## Sos2, SOS Ras/Rho guanine nucleotide exchange factor 2 in Rattus norvegicus [F1MAI3]

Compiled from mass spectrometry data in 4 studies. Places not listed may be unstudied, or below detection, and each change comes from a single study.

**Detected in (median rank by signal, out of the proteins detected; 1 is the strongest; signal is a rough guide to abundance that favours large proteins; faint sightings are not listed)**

INS-1E cells	no. 4700 of 10000 (1 study)
frontal cortex	no. 4600 of 6700 (1 study)

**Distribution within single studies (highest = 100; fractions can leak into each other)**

fractions of INS-1E cells: cytoplasm 100, whole 30, nucleus 11

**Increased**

membrane-enriched fraction of rat L6 myoblast cell line differentiated into myotubes; 7-day myotubes vs undifferentiated myoblasts: 1.7× (n=3)

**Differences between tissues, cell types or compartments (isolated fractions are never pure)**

Rattus norvegicus INS-1E cells; cytoplasm vs total lysate: 2.5× higher (n=3)
Rattus norvegicus INS-1E cells; nucleus vs total lysate: 2.9× lower (n=3)

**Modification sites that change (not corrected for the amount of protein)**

S1133 and/or S1136 phosphorylation (F1MAI3): differentiated rat L6 myotubes; hyperosmotic stress vs untreated: 3.3× higher (n=3)
T1262 phosphorylation (F1MAI3): differentiated rat L6 myotubes; DNP vs untreated: 2.5× lower (n=4)
T1262 phosphorylation (F1MAI3): differentiated rat L6 myotubes; thapsigargin vs untreated: 1.9× lower (n=4)